Caenorhabditis elegans SANT domain-containing protein (Y113G7B.23a)

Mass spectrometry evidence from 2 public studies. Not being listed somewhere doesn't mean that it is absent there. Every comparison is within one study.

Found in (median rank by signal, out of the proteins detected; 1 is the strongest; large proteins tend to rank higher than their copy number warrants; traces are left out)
  L4 larva | no. 1300 of 6000 (1 study)
  whole body | no. 2000 of 5800 (2 studies, 1300 to 2600)

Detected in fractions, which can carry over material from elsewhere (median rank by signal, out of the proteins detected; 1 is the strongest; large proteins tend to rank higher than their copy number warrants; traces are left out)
  L4 larva, mitochondria | no. 1200 of 5900 (1 study)